**Os06g0185900 – Glutathione peroxidase, Oryza sativa**

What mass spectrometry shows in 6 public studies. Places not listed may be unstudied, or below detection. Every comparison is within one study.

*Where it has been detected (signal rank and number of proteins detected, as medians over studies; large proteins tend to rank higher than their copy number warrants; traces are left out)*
- seedling | no. 230 of 4200 (1 study)
- leaf | no. 950 of 6800 (4 studies, 260 to 5200)
- leaf (Oryza sativa with Schizotetranychus oryzae) | no. 290 of 510 (1 study)
- shoot (Oryza sativa with Rhizoctonia solani) | no. 1900 of 4300 (1 study)
- shoot | no. 2000 of 4300 (1 study)